**Oryza sativa FTSH2 – ATP-dependent zinc metalloprotease FTSH 2, chloroplastic**

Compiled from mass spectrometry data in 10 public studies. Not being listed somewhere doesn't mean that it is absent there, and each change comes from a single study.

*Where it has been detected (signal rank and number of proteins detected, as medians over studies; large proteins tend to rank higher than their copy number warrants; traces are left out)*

- leaf (Oryza sativa with Magnaporthe oryzae) — #110 of 2300 (1 study)
- leaf — #130 of 2900 (7 studies, 47 to 2000)
- shoot — #280 of 4300 (1 study)
- shoot (Oryza sativa with Rhizoctonia solani) — #280 of 4300 (1 study)
- leaf (Oryza sativa with Schizotetranychus oryzae) — #190 of 510 (1 study)
- seedling — #590 of 4200 (1 study)

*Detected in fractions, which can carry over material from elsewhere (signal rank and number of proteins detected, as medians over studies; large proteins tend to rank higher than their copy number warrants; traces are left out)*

- chloroplasts, membranes — #45 of 440 (1 study)
- shoot, extracellular vesicles (Oryza sativa with Rhizoctonia solani) — #140 of 3300 (1 study)
- shoot, extracellular vesicles — #260 of 3900 (1 study)

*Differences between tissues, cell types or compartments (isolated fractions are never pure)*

- seed vs leaf — Oryza sativa — 11-fold lower (n=3)